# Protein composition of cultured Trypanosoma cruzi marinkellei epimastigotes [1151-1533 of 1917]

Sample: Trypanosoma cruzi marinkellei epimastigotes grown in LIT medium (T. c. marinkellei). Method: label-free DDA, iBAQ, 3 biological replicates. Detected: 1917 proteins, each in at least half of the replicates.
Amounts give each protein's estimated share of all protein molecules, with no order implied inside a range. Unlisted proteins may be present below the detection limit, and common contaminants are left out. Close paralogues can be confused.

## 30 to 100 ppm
- MIP – Macrophage infectivity potentiator
- MOQ_000059 – RESC1/2 CYTH-like domain-containing protein
- MOQ_000262 – Alanyl-tRNA synthetase, putative
- MOQ_000433 – Thioredoxin, putative
- MOQ_000443 – G-actin binding protein, putative,twinfilin, putative
- MOQ_000642 – Damage-control phosphatase ARMT1-like metal-binding domain-containing protein
- MOQ_000772 – Uncharacterized protein
- MOQ_000955 – Trifunctional enzyme alpha subunit, mitochondrial-like protein
- MOQ_001006 – Leucyl-tRNA synthetase, putative
- MOQ_001051 – Asparagine synthetase a, putative
- MOQ_001137 – Protein phosphatase 2C, putative
- MOQ_001224 – U-box domain-containing protein
- MOQ_001677 – Hypoxanthine-guanine phosphoribosyltransferase, putative
- MOQ_001809 – Phosphatase 2C, putative
- MOQ_001919 – CRAL-TRIO domain-containing protein
- MOQ_002022 – Small glutamine-rich tetratricopeptide repeat protein, putative
- MOQ_002057 – Homoserine kinase, putative
- MOQ_002074 – Glutamyl-tRNA synthetase, putative
- MOQ_002087 – Calmodulin, putative
- MOQ_002228 – Golgi/lysosome glycoprotein, putative
- MOQ_002229 – Pitrilysin-like metalloprotease, putative,metallo-peptidase, Clan ME, Family M16C, putative
- MOQ_002312 – Fe2OG dioxygenase domain-containing protein
- MOQ_003003 – Tryptophanyl-tRNA synthetase, putative
- MOQ_003072 – Generic methyltransferase
- MOQ_003187 – Enoyl-CoA hydratase, mitochondrial, putative
- MOQ_003216 – SAM domain-containing protein
- MOQ_003225 – Right handed beta helix domain-containing protein
- MOQ_003340 – Importin beta-1 subunit, putative
- MOQ_003434 – Glycosomal membrane protein
- MOQ_003685 – Clathrin heavy chain
- MOQ_003686 – Proteasome subunit beta type
- MOQ_003723 – Phosphomannomutase
- MOQ_004130 – 2-oxoglutarate dehydrogenase subunit, putative
- MOQ_004312 – Glyceraldehyde-3-phosphate dehydrogenase, putative
- MOQ_004355 – HAD-superfamily subfamily IIA hydrolase
- MOQ_004410 – Galactokinase, putative
- MOQ_004538 – ATP-grasp domain-containing protein
- MOQ_004600 – Uncharacterized protein
- MOQ_004783 – Aminopeptidase, putative,metallo-peptidase, Clan MG, Family M24, putative
- MOQ_004801 – ATP-dependent RNA helicase, putative
- MOQ_004832 – Glycylpeptide N-tetradecanoyltransferase
- MOQ_004849 – Glucosidase II subunit alpha
- MOQ_004898 – ATP-dependent zinc metallopeptidase, putative,metallo-peptidase, clan MA(E), family M41, putative
- MOQ_004963 – Prolyl-tRNA synthetase, putative,bifunctional aminoacyl-tRNA synthetase, putative
- MOQ_005506 – COP-coated vesicle membrane protein gp25L
- MOQ_005985 – ARM-like helical domain-containing protein
- MOQ_006092 – Target of rapamycin kinase (TOR) kinase 3, putative
- MOQ_006166 – GRAM domain-containing protein
- MOQ_006358 – Chaperone DNAJ protein, putative
- MOQ_006497 – ABC transporter, putative
- MOQ_006658 – Flagellar attachment zone protein 1 conserved domain-containing protein
- MOQ_006905 – Serine/threonine-protein phosphatase
- MOQ_007576 – FAD-binding PCMH-type domain-containing protein
- MOQ_007588 – Translation initiation factor, putative
- MOQ_007609 – UDP-sugar pyrophosphorylase
- MOQ_007803 – Uncharacterized protein
- MOQ_007818 – Phosphoenolpyruvate mutase, putative
- MOQ_008323 – MPN domain-containing protein
- MOQ_008401 – Dihydrolipoamide acetyltransferase component of pyruvate dehydrogenase complex
- MOQ_008732 – Multifunctional fusion protein
- MOQ_008808 – DNA-J protein, putative
- MOQ_008810 – Tryptophanyl-tRNA synthetase, putative
- MOQ_009355 – Uncharacterized protein
- MOQ_009532 – Uncharacterized protein
- MOQ_009635 – Heterogeneous nuclear ribonucleoprotein H/F, putative
- MOQ_009654 – Mitochondrial processing peptidase alpha subunit
- MOQ_009704 – Obg-like ATPase 1
- MOQ_010059 – Proteasome regulatory non-ATPase subunit 6, putative
- MOQ_010145 – Trans-sialidase, putative
- PEPM – Phosphoenolpyruvate mutase
- Q2VYD3 – Surface glycoprotein Tc-85/10
- Rab5 – Rab GTPase protein 5
- Tc00.1047053503521.30 – Dynein light chain roadblock
- Tc00.1047053503689.4 – Rab1 small GTP-binding protein, putative
- Tc00.1047053503811.60 – Elongation factor Ts 1, mitochondrial
- Tc00.1047053503909.110 – Intraflagellar transport (IFT) protein, putative
- Tc00.1047053503995.50 – Oligopeptidase B, putative
- Tc00.1047053504069.90 – Centromere/microtubule binding protein cbf5, putative
- Tc00.1047053504089.50 – Flagellar radial spoke component, putative
- Tc00.1047053504107.10 – Calpain-like cysteine peptidase, putative
- Tc00.1047053504867.70 – Cytochrome C oxidase assembly protein, putative
- Tc00.1047053504949.30 – Succinate dehydrogenase, putative
- Tc00.1047053506123.40 – Nucleolar RNA helicase II, putative
- Tc00.1047053506211.240 – Clathrin light chain
- Tc00.1047053506321.310 – Phosphoribosylpyrophosphate synthetase, putative
- Tc00.1047053506551.10 – Nodulin-like domain-containing protein
- Tc00.1047053506625.210 – Uncharacterized protein
- Tc00.1047053506737.100 – Nucleoside 2-deoxyribosyltransferase
- Tc00.1047053506753.170 – Ubiquinone biosynthesis protein COQ4 homolog 2, mitochondrial
- Tc00.1047053506755.20 – Paraflagellar rod component, putative
- Tc00.1047053506789.280 – Purine nucleoside phosphorylase
- Tc00.1047053506811.190 – UDP-galactose 4-epimerase
- Tc00.1047053506825.200 – Uncharacterized protein
- Tc00.1047053506831.70 – Glutamyl-tRNA synthetase, putative
- Tc00.1047053506977.90 – Proteasome regulatory non-ATPase subunit 5, putative
- Tc00.1047053507031.29 – Nucleosome assembly protein, putative
- Tc00.1047053507053.10 – 50S ribosomal protein L7Ae, putative
- Tc00.1047053507213.10 – AAA+ ATPase domain-containing protein
- Tc00.1047053507251.30 – Transmembrane 9 superfamily member
- Tc00.1047053507297.20 – Cysteinyl-tRNA synthetase, putative
- Tc00.1047053507317.34 – Uncharacterized protein
- Tc00.1047053507769.30 – Bromo domain-containing protein
- Tc00.1047053507795.30 – Putative GTP-binding protein
- Tc00.1047053507867.70 – Prefoldin subunit, putative
- Tc00.1047053508153.1050 – ATP-dependent DEAD/H RNA helicase
- Tc00.1047053508173.100 – Monooxygenase, putative
- Tc00.1047053508177.110 – Cystathionine beta-synthase
- Tc00.1047053508207.70 – Adenine phosphoribosyltransferase, putative
- Tc00.1047053508355.170 – Uncharacterized protein
- Tc00.1047053508387.160 – Phosphatidylinositol 4-phosphate 5-kinase
- Tc00.1047053508387.60 – Uncharacterized protein
- Tc00.1047053508461.370 – Uncharacterized protein
- Tc00.1047053508503.100 – Uncharacterized protein
- Tc00.1047053508507.40 – Stress-response A/B barrel domain-containing protein
- Tc00.1047053508569.90 – RRM domain-containing protein
- Tc00.1047053508741.300 – Proteasome regulatory non-ATPase subunit 6, putative
- Tc00.1047053508781.110 – 2-oxoisovalerate dehydrogenase alpha subunit, putative
- Tc00.1047053508781.120 – Cytochrome b5 domain-containing protein 1
- Tc00.1047053508809.40 – Uncharacterized protein
- Tc00.1047053508817.40 – VPS37 C-terminal domain-containing protein
- Tc00.1047053508971.30 – Lysine--tRNA ligase
- Tc00.1047053508995.60 – Cytochrome c oxidase assembly factor, putative
- Tc00.1047053509023.10 – EF-hand domain-containing protein
- Tc00.1047053509073.40 – ODAD1 central coiled coil region domain-containing protein
- Tc00.1047053509179.20 – Macro domain-containing protein
- Tc00.1047053509219.20 – Retrotransposon hot spot (RHS) protein, putative
- Tc00.1047053509767.170 – Short-chain dehydrogenase
- Tc00.1047053509769.60 – Succinate dehydogenase/fumarate reductase N-terminal domain-containing protein
- Tc00.1047053509799.140 – L-2-hydroxyglutarate dehydrogenase, mitochondrial
- Tc00.1047053509877.10 – Enkurin domain-containing protein
- Tc00.1047053509937.180 – Tyrosyl-tRNA synthetase, putative
- Tc00.1047053509995.20 – Uncharacterized protein
- Tc00.1047053510101.350 – Uncharacterized protein
- Tc00.1047053510187.480 – Phosphomannomutase
- Tc00.1047053510351.90 – Dihydrolipoamide acetyltransferase component of pyruvate dehydrogenase complex
- Tc00.1047053510359.330 – MSP domain-containing protein
- Tc00.1047053510515.100 – Coronin, putative
- Tc00.1047053510655.120 – Aminopeptidase P, putative
- Tc00.1047053510737.60 – CFAP410 C-terminal domain-containing protein
- Tc00.1047053511217.200 – Tyrosyl or methionyl-tRNA synthetase, putative
- Tc00.1047053511277.250 – Uncharacterized protein
- Tc00.1047053511277.350 – Tubulin-specific chaperone, putative
- Tc00.1047053511285.30 – Uncharacterized protein
- Tc00.1047053511365.70 – Proteasome regulatory non-ATPase subunit, putative
- Tc00.1047053511367.290 – CFA20 domain-containing protein
- Tc00.1047053511491.100 – Phosphatase 2C, putative
- Tc00.1047053511527.70 – Myosin heavy chain, putative
- Tc00.1047053511573.20 – Uncharacterized protein
- Tc00.1047053511725.174 – Small nuclear ribonucleoprotein Sm-G, putative
- Tc00.1047053511727.140 – Phenylalanyl-tRNA synthetase alpha chain, putative
- Tc00.1047053511727.50 – Uncharacterized protein
- Tc00.1047053511807.253 – Mitochondrial import inner membrane translocase subunit
- Tc00.1047053511825.220 – Alanine--tRNA ligase
- Tc00.1047053511847.50 – SURF1-like protein
- Tc00.1047053511907.330 – Retrotransposon hot spot (RHS) protein, putative
- tcact2 – Aspartate carbamoyltransferase
- Tcc1l8.5 – Putative hydroxyacylglutathione hydrolase
- TCDM_00051 – Ubiquinone biosynthesis O-methyltransferase, mitochondrial
- TCDM_00255 – Acyltransferase
- TCDM_00418 – Nuclear segregation protein
- TCDM_00585 – Seryl-tRNA synthetase
- TCDM_00589 – NGG1 interacting factor 3
- TCDM_00812 – Malic enzyme
- TCDM_00839 – Mitochondrial carrier protein
- TCDM_00861 – Ubiquitin carboxyl-terminal hydrolase
- TCDM_02127 – Eukaryotic translation initiation factor 3 subunit 7-like protein
- TCDM_02318 – Glycogen synthase kinase-3 alpha
- TCDM_02411 – UTP-glucose-1-phosphate uridylyltransferase 2
- TCDM_02541 – Proteasome regulatory ATPase subunit 2
- TCDM_02700 – AB hydrolase-1 domain-containing protein
- TCDM_03311 – MIF4G domain-containing protein
- TCDM_03896 – Endoplasmic reticulum oxidoreductin
- TCDM_04319 – Uncharacterized protein
- TCDM_04424 – Dynein
- TCDM_04446 – Proteasome regulatory non-ATPase subunit
- TCDM_04657 – Mitochondrial processing peptidase alpha subunit
- TCDM_04956 – Intraflagellar transport protein 57
- TCDM_05157 – Translation initiation factor
- TCDM_05370 – ABC transporter
- TCDM_05965 – Prolyl oligopeptidase
- TCDM_06036 – Glycerate kinase
- TCDM_06214 – Tricarboxylate carrier
- TCDM_06403 – Eukaryotic translation initiation factor
- TCDM_06646 – RRM domain-containing protein
- TCDM_07381 – Coatomer subunit beta
- TCDM_07462 – Putative electron-transfer-flavoprotein, alpha polypeptide
- TCDM_07700 – Calpain-like cysteine peptidase
- TCDM_07959 – 40S ribosomal protein S6
- TCDM_08028 – Uncharacterized protein
- TCDM_08240 – Ribonucleoside-diphosphate reductase small chain
- TCDM_08446 – Protein disulfide isomerase
- TCDM_09017 – Cell division protein kinase 2,cdc2-related protein kinase 1
- TCDM_09036 – YbaK/aminoacyl-tRNA synthetase-associated domain-containing protein
- TCDM_09424 – Calpain-like cysteine peptidase
- TCDM_09927 – Farnesyl pyrophosphate synthase
- TCDM_11424 – C2 domain-containing protein
- TCDM_12527 – Proteasome regulatory ATPase subunit 2
- TCDM_14003 – Dynein light chain
- TCDM_14229 – DNA-directed RNA polymerase II/III subunit
- TCDM_14317 – Valyl-tRNA synthetase
- TCDM_14459 – CHCH domain-containing protein

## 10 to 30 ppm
- MOQ_000495 – AB hydrolase-1 domain-containing protein
- MOQ_000580 – Uncharacterized protein
- MOQ_000875 – SPFH domain / Band 7 family protein, putative
- MOQ_001153 – Lysosomal/endosomal membrane protein p67, putative,lysosomal membrane glycoprotein, putative
- MOQ_001199 – NAD(P)-dependent steroid dehydrogenase protein, putative
- MOQ_001773 – Peptidyl-prolyl cis-trans isomerase
- MOQ_001830 – Uncharacterized protein
- MOQ_001852 – Kinesin motor domain-containing protein
- MOQ_002257 – Thimet oligopeptidase, putative,metallo-peptidase, clan MA(E), family M3, putative
- MOQ_002258 – Regulator of microtubule dynamics protein 1
- MOQ_002746 – Chaperone DNAJ protein, putative
- MOQ_002882 – NAD synthase, putative
- MOQ_002950 – SB domain-containing protein
- MOQ_003273 – ATP-dependent DEAD/H RNA helicase
- MOQ_003279 – Arginine N-methyltransferase, putative
- MOQ_003449 – CCR4-NOT transcription complex subunit 10
- MOQ_003579 – ATP-binding cassette protein, putative
- MOQ_003891 – NADH-dependent fumarate reductase, putative
- MOQ_004887 – Aconitate hydratase
- MOQ_004891 – Trans-sialidase
- MOQ_005207 – EF-hand domain-containing protein
- MOQ_005591 – Chaperone DNAJ protein, putative
- MOQ_005674 – Flagellar attachment zone protein 1 conserved domain-containing protein
- MOQ_005824 – Inositol-1-monophosphatase
- MOQ_006017 – Uncharacterized protein
- MOQ_006066 – Coatomer beta subunit, putative
- MOQ_006132 – 2,3-bisphosphoglycerate-independent phosphoglycerate mutase, putative
- MOQ_006211 – Succinate dehydrogenase flavoprotein subunit
- MOQ_006231 – EF-hand domain-containing protein
- MOQ_006238 – Heat shock protein, putative
- MOQ_006544 – Guanine nucleotide-binding protein beta subunit-like protein
- MOQ_006580 – 2-oxoglutarate dehydrogenase E1 component, putative
- MOQ_006762 – Nodulin-like domain-containing protein
- MOQ_007197 – VHS domain-containing protein
- MOQ_007522 – Methyltransferase domain-containing protein
- MOQ_007669 – Nuclear migration protein nudC
- MOQ_008487 – RNA-editing substrate-binding complex 6 protein domain-containing protein
- MOQ_008587 – Pumilio protein, putative
- MOQ_008807 – Serine hydroxymethyltransferase
- MOQ_008915 – Calcium-transporting ATPase
- MOQ_008920 – Trans-sialidase, putative
- MOQ_008945 – Uncharacterized protein
- MOQ_009630 – RESC1/2 CYTH-like domain-containing protein
- Tc00.1047053427789.20 – Uncharacterized protein
- Tc00.1047053436521.9 – Mevalonate kinase
- Tc00.1047053503593.10 – Eukaryotic translation initiation factor eIF-4E, putative
- Tc00.1047053503829.80 – Uncharacterized protein
- Tc00.1047053503849.60 – NADH-dependent fumarate reductase, putative
- Tc00.1047053503999.10 – Squalene monooxygenase, putative
- Tc00.1047053504043.10 – CCR4-NOT transcription complex subunit 3
- Tc00.1047053504105.150 – Importin beta-1 subunit, putative
- Tc00.1047053504119.10 – Eukaryotic translation initiation factor 5, putative
- Tc00.1047053504125.60 – Kinesin-like protein
- Tc00.1047053504149.110 – GTP-binding protein, putative
- Tc00.1047053504717.10 – Divalent cation tolerance protein, putative
- Tc00.1047053504867.40 – Acetyltransferase, putative
- Tc00.1047053506123.70 – Uncharacterized protein
- Tc00.1047053506175.20 – Transmembrane 9 superfamily member
- Tc00.1047053506195.290 – DUF1479 domain-containing protein
- Tc00.1047053506247.150 – Thioesterase domain-containing protein
- Tc00.1047053506297.290 – Protein transport protein sec31, putative
- Tc00.1047053506337.50 – NIPSNAP domain-containing protein
- Tc00.1047053506491.20 – Myosin heavy chain, putative
- Tc00.1047053506503.160 – CYTH domain-containing protein
- Tc00.1047053506511.20 – Uncharacterized protein
- Tc00.1047053506583.30 – Ubiquitin-like protein, putative
- Tc00.1047053506625.60 – Inositol 5-phosphatase 1, putative
- Tc00.1047053506679.130 – Uncharacterized protein
- Tc00.1047053506681.70 – Threonine dehydratase-like, putative
- Tc00.1047053506739.200 – Protein phosphatase 2C, putative
- Tc00.1047053506743.4 – Eukaryotic translation initiation factor 1A, putative
- Tc00.1047053506885.320 – Uncharacterized protein
- Tc00.1047053506925.70 – Epsin, putative
- Tc00.1047053507019.20 – Nitrate reductase, putative
- Tc00.1047053507501.10 – Retrotransposon hot spot (RHS) protein, putative
- Tc00.1047053507517.50 – Uncharacterized protein
- Tc00.1047053507519.30 – Eukaryotic translation initiation factor 4E type 6
- Tc00.1047053507639.10 – Poly-zinc finger protein 2, putative
- Tc00.1047053507669.220 – J domain-containing protein
- Tc00.1047053507709.90 – Sterol C-24 reductase, putative
- Tc00.1047053507787.100 – Gamma-glutamylcysteine synthetase, putative
- Tc00.1047053507951.160 – Uncharacterized protein
- Tc00.1047053507993.390 – Pyruvate kinase
- Tc00.1047053508231.40 – Glycosomal membrane protein
- Tc00.1047053508373.10 – Glutamine dependent carbamoyl-phosphate synthase, putative
- Tc00.1047053508405.30 – Phosphatase-like protein, putative
- Tc00.1047053508445.10 – Rab11B GTPase, putative
- Tc00.1047053508461.290 – 4E-interacting protein
- Tc00.1047053508547.50 – MaoC-like dehydratase, putative
- Tc00.1047053508613.30 – Peroxisomal membrane protein 4, putative
- Tc00.1047053508785.10 – Metaxin glutathione S-transferase domain-containing protein
- Tc00.1047053508839.80 – Amidase domain-containing protein
- Tc00.1047053509103.10 – Pre-mRNA-processing factor 19
- Tc00.1047053509213.100 – 3-ketoacyl-CoA reductase
- Tc00.1047053509239.10 – Fatty acid desaturase, putative
- Tc00.1047053509287.50 – Glucose-6-phosphate 1-dehydrogenase
- Tc00.1047053509761.10 – FACT complex subunit
- Tc00.1047053509799.50 – GOLD domain-containing protein
- Tc00.1047053509937.160 – J domain-containing protein
- Tc00.1047053509963.40 – Dispersed gene family protein 1 (DGF-1), putative
- Tc00.1047053510065.10 – Uncharacterized protein
- Tc00.1047053510091.80 – Pyruvate dehydrogenase E1 beta subunit, putative
- Tc00.1047053510165.10 – Heat shock protein DnaJ, putative
- Tc00.1047053510165.110 – Retrotransposon hot spot (RHS) protein, putative
- Tc00.1047053510187.270 – COP-coated vesicle membrane protein erv25, putative
- Tc00.1047053510347.50 – J domain-containing protein
- Tc00.1047053510407.90 – Serine hydroxymethyltransferase
- Tc00.1047053510421.140 – STim1
- Tc00.1047053510519.80 – UBL3-like ubiquitin domain-containing protein
- Tc00.1047053510523.29 – Uncharacterized protein
- Tc00.1047053510629.420 – Protein phosphatase 1, regulatory subunit, putative
- Tc00.1047053510717.30 – 2-oxoglutarate dehydrogenase E1 component, putative
- Tc00.1047053510759.150 – Methyltransferase type 11 domain-containing protein
- Tc00.1047053510763.40 – Pru domain-containing protein
- Tc00.1047053510877.20 – Flagellar attachment zone protein 1 conserved domain-containing protein
- Tc00.1047053510901.70 – RNA-editing substrate-binding complex 7 protein domain-containing protein
- Tc00.1047053511071.140 – 2-amino-3-ketobutyrate coenzyme A ligase, putative
- Tc00.1047053511245.190 – Large ribosomal subunit protein bL21m
- Tc00.1047053511319.20 – FHA domain-containing protein
- Tc00.1047053511391.180 – Golgi/lysosome glycoprotein, putative
- Tc00.1047053511391.200 – Pitrilysin-like metalloprotease, putative
- Tc00.1047053511573.10 – Leucine-rich repeat protein, putative
- Tc00.1047053511729.50 – Uncharacterized protein
- Tc00.1047053511901.30 – GP-PDE domain-containing protein
- tcact1 – Aspartate carbamoyltransferase
- TCDM_00206 – Pentacotripeptide-repeat region of PRORP domain-containing protein
- TCDM_00265 – Aspartyl aminopeptidase
- TCDM_00356 – Uncharacterized protein
- TCDM_00596 – Acidocalcisomal pyrophosphatase
- TCDM_00881 – Dynein intermediate chain
- TCDM_00904 – Pyruvate dehydrogenase (Lipoamide) kinase
- TCDM_01121 – Protein MEMO1
- TCDM_01209 – ER membrane protein complex subunit 3
- TCDM_01315 – Regulator of chromosome condensation
- TCDM_01553 – Carboxypeptidase
- TCDM_01938 – Monooxygenase
- TCDM_02008 – ABC transporter
- TCDM_02310 – RNA-binding protein
- TCDM_02453 – AB hydrolase-1 domain-containing protein
- TCDM_02535 – Proteasome regulatory ATPase subunit 1
- TCDM_03038 – Lipophosphoglycan biosynthetic protein
- TCDM_03150 – Glutaminyl-tRNA synthetase
- TCDM_03263 – Dynein assembly factor with WD repeat domains 1
- TCDM_03298 – Nucleoside phosphorylase
- TCDM_03350 – Phosphoinositide-binding protein
- TCDM_03646 – Vacuolar ATP synthase subunit d
- TCDM_04024 – Malate dehydrogenase
- TCDM_04102 – AAA+ ATPase domain-containing protein
- TCDM_04164 – Vesicule-associated membrane protein
- TCDM_04526 – Arginyl-tRNA synthetase
- TCDM_04568 – EF-hand domain-containing protein
- TCDM_04626 – DNA topoisomerase IA
- TCDM_05511 – Thioredoxin domain-containing protein
- TCDM_05671 – Chaperone DNAJ protein
- TCDM_05715 – Rhodanese domain-containing protein
- TCDM_06190 – Dymeclin
- TCDM_06378 – Leucine-rich repeat protein
- TCDM_06478 – Uncharacterized protein
- TCDM_06571 – COP-coated vesicle membrane protein
- TCDM_06634 – Dynein heavy chain
- TCDM_06677 – TOG domain-containing protein
- TCDM_06729 – Serine hydroxymethyltransferase
- TCDM_07278 – Dihydrolipoamide acetyltransferase component of pyruvate dehydrogenase complex
- TCDM_07451 – Uncharacterized protein
- TCDM_07758 – N-acetyltransferase complex ARD1 subunit
- TCDM_07998 – Uncharacterized protein
- TCDM_08391 – ATP-dependent RNA helicase FAL1
- TCDM_08436 – Peroxisome targeting signal 1 receptor
- TCDM_08570 – Nucleoporin (NUP54/57)
- TCDM_08916 – V-type proton ATPase subunit a
- TCDM_08966 – Kinesin-like protein
- TCDM_10151 – Uncharacterized protein
- TCDM_10373 – Uncharacterized protein
- TCDM_10531 – p-nitrophenylphosphatase
- TCDM_11011 – Uncharacterized protein
- TCDM_13857 – Uncharacterized protein
- TCDM_14007 – DUF6787 domain-containing protein
- TCDM_14270 – Peptide methionine sulfoxide reductase
- TCDM_14281 – Dynein light chain
- TCDM_14387 – Uncharacterized protein
- TRS – Trypanothione synthetase
- trx – Thioredoxin